**Arabidopsis thaliana Cold shock domain-containing protein 3 (CSP3)**

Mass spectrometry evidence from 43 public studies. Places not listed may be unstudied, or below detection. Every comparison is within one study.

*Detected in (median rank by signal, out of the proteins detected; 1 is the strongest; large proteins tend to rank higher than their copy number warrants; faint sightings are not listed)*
  dry seed	#630 of 2800 (1 study)
  seed	#830 of 4600 (2 studies, 460 to 1200)
  cell suspension culture	#850 of 4800 (1 study)
  mature pollen	#820 of 3700 (1 study)
  cultured cells	#1100 of 3500 (3 studies, 1100 to 1300)
  embryo	#970 of 1900 (1 study)
  seedling	#1800 of 4800 (12 studies, middle half 1400 to 2200)
  root	#2400 of 6200 (4 studies, 1300 to 3100)
  leaf epidermis (Arabidopsis thaliana with Fusarium graminearum)	#2000 of 3600 (1 study)
  leaf	#1800 of 3100 (4 studies, 1000 to 1900)
  rosette	#1900 of 3100 (4 studies, 900 to 3600)
  shoot	#2300 of 4400 (3 studies, 1600 to 2800)
  whole plant	#2500 of 4800 (4 studies, 1900 to 3200)
  leaf epidermis	#2600 of 3700 (1 study)

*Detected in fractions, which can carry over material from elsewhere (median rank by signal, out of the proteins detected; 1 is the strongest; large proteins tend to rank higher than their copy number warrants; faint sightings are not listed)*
  seed, polysomes	#420 of 5300 (1 study)
  seed, monosomes	#710 of 6300 (1 study)
  cell suspension culture, soluble fraction	#1200 of 6000 (1 study)

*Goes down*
  rosettes of three-week-old Arabidopsis thaliana Col-0 plants | 20 mM H2O2 (30 min) vs water control | 2.2× (n=5)
  seeds of Arabidopsis thaliana accession Cvi-0 | imbibed (48 h) vs after-ripened seeds, monosomal fraction | 2.5× (n=3)
  shoots of 14-day-old Arabidopsis thaliana seedlings grown on MS Gelzan plates | proUBQ10::sfGFP-MfnG (OMY-producing) vs wild type | 1.7× (n=3)
  Arabidopsis thaliana Col-0 plants | nitrogen starvation vs control with nitrogen | 2.7× (n=4)
  Arabidopsis thaliana plants | nitrogen starvation vs control with nitrogen, in atg5 knockout | 2.6× (n=4)
  Arabidopsis thaliana plants | nitrogen starvation vs control with nitrogen, in atg7 knockout | 3.3× (n=4)
  Arabidopsis thaliana plants | nitrogen starvation vs control with nitrogen, in atg8 nine-gene mutant | 3× (n=4)

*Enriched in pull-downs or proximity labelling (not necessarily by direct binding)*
  anti-GFP pull-downs from nuclear extracts of induced inflorescences of Arabidopsis thaliana pSPL:SPL-GFP pAP1:AP1-GR ap1 cal plants at 9 days after induction vs nuclear extracts of induced inflorescences of Arabidopsis thaliana pSPL:SPL-GFP pAP1:AP1-GR ap1 cal plants at 9 days after induction | SPL-GFP anti-GFP pull-down vs input | 9× (n=4)
  anti-GFP pull-downs from Arabidopsis thaliana seedlings | GFP-FREE1 pull-down vs GFP alone | quantified only in GFP-FREE1 (n=3)
  streptavidin pull-downs from 10-day-old Arabidopsis thaliana seedlings | ACINUS-TurboID vs TurboID-YFP control | 2.8× (n=3)